At3g53100, GDSL esterase/lipase At3g53100, Arabidopsis thaliana

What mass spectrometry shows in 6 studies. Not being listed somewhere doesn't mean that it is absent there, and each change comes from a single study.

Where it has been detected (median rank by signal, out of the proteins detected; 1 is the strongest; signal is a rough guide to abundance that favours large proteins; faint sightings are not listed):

mature pollen: rank 720 of 3700 (1 study)
root: rank 2900 of 7800 (2 studies, 2600 to 3200)
leaf: rank 2500 of 4300 (1 study)
whole plant: rank 5000 of 10000 (1 study)

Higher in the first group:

Arabidopsis thaliana Col-0 plants | nitrogen starvation vs control with nitrogen | 1.8× (n=4)